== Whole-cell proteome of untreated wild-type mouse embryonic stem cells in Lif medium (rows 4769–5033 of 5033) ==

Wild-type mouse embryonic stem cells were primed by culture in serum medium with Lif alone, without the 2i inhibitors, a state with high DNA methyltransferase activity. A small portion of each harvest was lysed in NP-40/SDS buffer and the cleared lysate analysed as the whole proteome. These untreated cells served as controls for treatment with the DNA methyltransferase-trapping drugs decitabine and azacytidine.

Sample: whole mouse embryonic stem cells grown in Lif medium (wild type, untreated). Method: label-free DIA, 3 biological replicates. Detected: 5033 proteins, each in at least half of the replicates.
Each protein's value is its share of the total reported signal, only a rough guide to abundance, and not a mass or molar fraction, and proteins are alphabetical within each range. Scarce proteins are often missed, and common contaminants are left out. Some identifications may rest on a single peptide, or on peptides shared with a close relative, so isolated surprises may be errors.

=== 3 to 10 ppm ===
Gene name	Protein
6030458C11Rik	RIKEN cDNA 6030458C11 gene
Actr6	Actin-related protein 6
Adar	Double-stranded RNA-specific adenosine deaminase
Aim2	Interferon-inducible protein AIM2
Akr1e2	1,5-anhydro-D-fructose reductase
Alg3	Dol-P-Man:Man(5)GlcNAc(2)-PP-Dol alpha-1,3-mannosyltransferase
Ankrd49	Ankyrin repeat domain-containing protein 49
Ap3s2	AP-3 complex subunit sigma-2
Ap4e1	AP-4 complex subunit epsilon-1
Ap4s1	AP-4 complex subunit sigma-1
Arhgef12	Rho guanine nucleotide exchange factor 12
Arid1b	AT-rich interactive domain-containing protein 1B
Arid3a	AT-rich interactive domain-containing protein 3A
Asf1a	Histone chaperone ASF1A
Asf1b	Histone chaperone ASF1B
Atf6b	Cyclic AMP-dependent transcription factor ATF-6 beta
Atg101	Autophagy-related protein 101
Atp2c1	Calcium-transporting ATPase type 2C member 1
Aup1	Lipid droplet-regulating VLDL assembly factor AUP1
Bicd1	Protein bicaudal D homolog 1
Bora	Protein aurora borealis
Brf2	Transcription factor IIIB 50 kDa subunit
Brip1	Fanconi anemia group J protein homolog
Brpf3	Bromodomain and PHD finger-containing protein 3
Btrc	F-box/WD repeat-containing protein 1A
Cald1	Caldesmon 1
Camkv	CaM kinase-like vesicle-associated protein
Cbx2	Chromobox protein homolog 2
Ccdc112	Coiled-coil domain-containing protein 112
Ccdc14	Coiled-coil domain-containing protein 14
Ccdc25	Coiled-coil domain-containing protein 25
Ccnd3	G1/S-specific cyclin-D3
Cds2	Phosphatidate cytidylyltransferase 2
Cep78	Centrosomal protein of 78 kDa
Cmtm4	CKLF-like MARVEL transmembrane domain-containing protein 4
Commd1	COMM domain-containing protein 1
Cstf2t	Cleavage stimulation factor subunit 2 tau variant
Cuedc2	CUE domain-containing protein 2
Cux1	Homeobox protein cut-like 1
Cyct	Cytochrome c, testis-specific
Dbn1	Drebrin
Dck	Deoxycytidine kinase
Dennd2b	DENN domain-containing protein 2B
Dhdds	Dehydrodolichyl diphosphate synthase complex subunit Dhdds
Dzip3	E3 ubiquitin-protein ligase DZIP3
Ebp	3-beta-hydroxysteroid-Delta(8),Delta(7)-isomerase
Ece1	Endothelin-converting enzyme 1
Edrf1	Erythroid differentiation-related factor 1
Eif1ad13	Eukaryotic translation initiation factor 4C
Eif4e2	Eukaryotic translation initiation factor 4E type 2
Elf2	ETS-related transcription factor Elf-2
Esrp2	Epithelial splicing regulatory protein 2
Faap100	Fanconi anemia core complex-associated protein 100
Fam53c	Protein FAM53C
Fblim1	Filamin-binding LIM protein 1
Fbxo3	F-box only protein 3
Fbxo46	F-box only protein 46
Fdx2	Ferredoxin-2, mitochondrial
Fig4	Polyphosphoinositide phosphatase
Fn1	Fibronectin
Fnbp1	Formin-binding protein 1
Fxn	Frataxin, mitochondrial
Gcfc2	Intron Large complex component GCFC2
Gemin8	Gem-associated protein 8
Gm7072	Predicted gene 7072
Gng12	Guanine nucleotide-binding protein G(I)/G(S)/G(O) subunit gamma-12
Gnpnat1	Glucosamine 6-phosphate N-acetyltransferase
Gpatch1	G patch domain-containing protein 1
Gsn	Gelsolin
Gtpbp10	GTP-binding protein 10
Gtsf1l	Gametocyte-specific factor 1-like
H2ac4/H2ac6/H2ac7/…	Histone H2A type 1-B
Hccs	Holocytochrome c-type synthase
Hemk2	Methyltransferase HEMK2
Hspb8	Heat shock protein beta-8
Hus1	Checkpoint protein HUS1
Id1	DNA-binding protein inhibitor ID-1
Ift70a2/Ift70a1/Ift70b	Intraflagellar transport protein 70A2
Ing5	Inhibitor of growth protein 5
Inpp1	Inositol polyphosphate 1-phosphatase
Itch	E3 ubiquitin-protein ligase Itchy
Kansl3	KAT8 regulatory NSL complex subunit 3
Kat6a	Histone acetyltransferase KAT6A
Kidins220	Kinase D-interacting substrate of 220 kDa
Kif7	Kinesin-like protein KIF7
Kmt2d	Histone-lysine N-methyltransferase 2D
Ldlrap1	Low density lipoprotein receptor adapter protein 1
Leprot	Leptin receptor gene-related protein
Lrp1	Prolow-density lipoprotein receptor-related protein 1
Lrrc14	Leucine-rich repeat-containing protein 14
Lsr	Lipolysis-stimulated lipoprotein receptor
Ly75	Lymphocyte antigen 75
Madd	MAP kinase-activating death domain protein
Maged2	Melanoma-associated antigen D1
Map3k7	Mitogen-activated protein kinase kinase kinase 7
Map7d2	MAP7 domain-containing protein 2
Mast1	Microtubule-associated serine/threonine-protein kinase 1
Mcph1	Microcephalin
Mdk	Midkine
Mdm4	Protein Mdm4
Med13	Mediator of RNA polymerase II transcription subunit 13
Med8	Mediator of RNA polymerase II transcription subunit 8
Mllt1	Btk-PH-domain binding protein
Mrfap1	MORF4 family-associated protein 1
Mrm2	rRNA methyltransferase 2, mitochondrial
Mrps11	Small ribosomal subunit protein uS11m
Mrps12	Small ribosomal subunit protein uS12m
Msra	Mitochondrial peptide methionine sulfoxide reductase
Mtm1	Myotubularin
Mvb12a	Multivesicular body subunit 12A
Mycbp2	E3 ubiquitin-protein ligase MYCBP2
Nabp1	SOSS complex subunit B2
Naxe	NAD(P)H-hydrate epimerase
Nbas	Neuroblastoma amplified sequence
Ncdn	Neurochondrin
Nf2	Merlin
Nkapd1	NKAP domain containing 1
Nradd	Death domain-containing membrane protein NRADD
Nudt8	Mitochondrial coenzyme A diphosphatase NUDT8
P33monox	Putative monooxygenase p33MONOX
Pdlim2	PDZ and LIM domain protein 2
Pgrmc1	Membrane-associated progesterone receptor component 1
Pip4p2	Type 2 phosphatidylinositol 4,5-bisphosphate 4-phosphatase
Pithd1	PITH domain-containing protein 1
Polr2m	DNA-directed RNA polymerase II subunit GRINL1A
Ppm1d	Protein phosphatase 1D
Ppp1r9b	Neurabin-2
Prr11	Proline-rich protein 11
Prr14l	Proline rich 14-like
Psmb8	Proteasome subunit beta type-8
Psmd10	26S proteasome non-ATPase regulatory subunit 10
Ptges2	Prostaglandin E synthase 2
Ptpn3	Tyrosine-protein phosphatase non-receptor type 3
Pusl1	tRNA pseudouridine synthase-like 1
Pygo2	Pygopus 2
Q3TQI7	Splicing factor C9orf78 homolog
R3hcc1	R3H and coiled-coil domain-containing protein 1
Rab25	Ras-related protein Rab-25
Rbm4/Rbm4b	RNA-binding protein 4
Rbms2	RNA-binding motif, single-stranded-interacting protein 2
Rcn2	Reticulocalbin-2
Rcn3	Reticulocalbin-3
Rex2	Reduced expression 2
Rlf	Rearranged L-myc fusion sequence
Rnf14	E3 ubiquitin-protein ligase RNF14
Rnf216	E3 ubiquitin-protein ligase RNF216
Rp2	Protein XRP2
Rsbn1	Lysine-specific demethylase 9
Samd4b	Protein Smaug homolog 2
Sass6	Spindle assembly abnormal protein 6 homolog
Setd7	Histone-lysine N-methyltransferase SETD7
Sf3b4	Splicing factor 3B subunit 4
Shank1	SH3 and multiple ankyrin repeat domains protein 1
Shroom3	Protein Shroom3
Siah1a/Siah1b	E3 ubiquitin-protein ligase SIAH1A
Sirt2	NAD-dependent protein deacetylase sirtuin-2
Slc25a10	Mitochondrial dicarboxylate carrier
Slc25a12	Electrogenic aspartate/glutamate antiporter SLC25A12, mitochondrial
Slc35f6	Solute carrier family 35 member F6
Slc6a8	Sodium- and chloride-dependent creatine transporter 1
Smug1	Single-strand selective monofunctional uracil DNA glycosylase
Srxn1	Sulfiredoxin-1
Stard10	START domain-containing protein 10
Stard7	StAR-related lipid transfer protein 7, mitochondrial
Stk25	Serine/threonine-protein kinase 25
Sun2	SUN domain-containing protein 2
Svil	Supervillin
Taf9b	Transcription initiation factor TFIID subunit 9B
Tasor2	Protein TASOR 2
Tbl1xr1	F-box-like/WD repeat-containing protein TBL1XR1
Tdg	G/T mismatch-specific thymine DNA glycosylase
Terf2	Telomeric repeat-binding factor 2
Tgfbr1	TGF-beta receptor type-1
Thnsl1	Threonine synthase-like 1
Timm29	Mitochondrial import inner membrane translocase subunit Tim29
Tjap1	Tight junction-associated protein 1
Tlk1	Serine/threonine-protein kinase tousled-like 1
Tmem177	Transmembrane protein 177
Tmem245	Transmembrane protein 245
Tmem41b	Transmembrane protein 41B
Tnrc6c	Trinucleotide repeat-containing gene 6C protein
Top3a	DNA topoisomerase 3-alpha
Traf3ip1	TRAF3-interacting protein 1
Tsen54	tRNA-splicing endonuclease subunit Sen54
Tspyl1	Testis-specific Y-encoded-like protein 1
Tti1	TELO2-interacting protein 1 homolog
Tubgcp5	Gamma-tubulin complex component 5
Tubgcp6	Gamma-tubulin complex component 6
Txndc12	Thioredoxin domain-containing protein 12
Ubn2	Ubinuclein-2
Uprt	Uracil phosphoribosyltransferase homolog
Usp3	Ubiquitin carboxyl-terminal hydrolase 3
Usp37	Ubiquitin carboxyl-terminal hydrolase 37
Vhl	von Hippel-Lindau disease tumor suppressor
Vps26c	Vacuolar protein sorting-associated protein 26C
Wdr35	WD repeat-containing protein 35
Wdr45	WD repeat domain phosphoinositide-interacting protein 4
Wee1	Wee1-like protein kinase
Wrap73	WD repeat-containing protein WRAP73
Xpc	DNA repair protein complementing XP-C cells homolog
Xylt2	Xylosyltransferase 2
Zbtb11	Zinc finger and BTB domain-containing protein 11
Zbtb21	Zinc finger and BTB domain containing 21
Zcchc2	Zinc finger CCHC domain-containing protein 2
Zfand1	AN1-type zinc finger protein 1
Zfp1	Zinc finger protein 1
Zfp729b	AA987161 protein
Zgpat	Zinc finger CCCH-type with G patch domain-containing protein
Zgrf1	5'-3' DNA helicase ZGRF1
Znf24	Zinc finger protein 24
Znf296	Zinc finger protein 296
Znf423	Zinc finger protein 423
Znf507	Zinc finger protein 507
Znf654	Zinc finger protein 654
Znf830	Zinc finger protein 830
Zyx	Zyxin
Zzef1	Zinc finger ZZ-type and EF-hand domain-containing protein 1

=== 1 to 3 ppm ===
Symbol	Description
Ada	Adenosine deaminase
Ap5m1	AP-5 complex subunit mu-1
Arhgef16	Rho guanine nucleotide exchange factor 16
Arrdc1	Arrestin domain-containing protein 1
Bcl2l11	Bcl-2-like protein 11
C030006K11Rik	RIKEN cDNA C030006K11 gene
C2cd5	C2 domain-containing protein 5
Cep44	Centrosomal protein of 44 kDa
Cldn3	Claudin-3
Coa6	Cytochrome c oxidase assembly factor 6 homolog
Cox16	Cytochrome c oxidase assembly protein COX16 homolog, mitochondrial
Cr1l	Complement component receptor 1-like protein
Dclk2	Serine/threonine-protein kinase DCLK2
Eml3	Echinoderm microtubule-associated protein-like 3
Fbxw8	F-box/WD repeat-containing protein 8
Fem1b	Protein fem-1 homolog B
Glce	D-glucuronyl C5-epimerase
Gm4779	Predicted gene 4779
Gmcl1	Germ cell-less protein-like 1
Hace1	E3 ubiquitin-protein ligase HACE1
Homer1	Homer protein homolog 1
Ing2	Inhibitor of growth protein 2
Marchf7	E3 ubiquitin-protein ligase MARCHF7
Mib1	E3 ubiquitin-protein ligase MIB1
Mrnip	MRN complex-interacting protein
Mrps14	Small ribosomal subunit protein uS14m
Mybl2	Myb-related protein B
N4bp3	NEDD4-binding protein 3
Nckap1l	Nck-associated protein 1-like
Nf1	Neurofibromin
Pdlim4	PDZ and LIM domain protein 4
Phospho1	Phosphoethanolamine/phosphocholine phosphatase
Prr14	Proline-rich protein 14
Rnaset2a/Rnaset2b	Ribonuclease T2-A
Sall2	Sal-like protein 2
Setd5	Histone-lysine N-methyltransferase SETD5
Snx10	Sorting nexin-10
Ss18	Protein SSXT
Tex9	Testis-expressed protein 9
Tmem237	Transmembrane protein 237
Tmem263	Transmembrane protein 263
Tspan31	Tetraspanin-31
Ube4a	Ubiquitin conjugation factor E4 A
Wdr91	WD repeat-containing protein 91
Zfp42	Zinc finger protein 42
Znf574	Zinc finger protein 574
Znf692	Zinc finger protein 692
Zrsr2-ps1	U2 small nuclear ribonucleoprotein auxiliary factor 35 kDa subunit-related protein 2-like